A0A287J6P3, Uncharacterized protein in Hordeum vulgare

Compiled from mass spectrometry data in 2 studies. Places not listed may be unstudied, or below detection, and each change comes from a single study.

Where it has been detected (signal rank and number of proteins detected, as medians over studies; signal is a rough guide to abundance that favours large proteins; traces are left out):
• root tip [#410 of 3900 (1 study)]
• shoot [#910 of 1800 (1 study)]
• root [#1000 of 1900 (1 study)]

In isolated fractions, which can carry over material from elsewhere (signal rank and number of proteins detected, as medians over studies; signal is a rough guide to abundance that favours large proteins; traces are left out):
• root tip, chromosome-depleted fraction [#260 of 4200 (1 study)]
• root tip, chromosomes [#360 of 3400 (1 study)]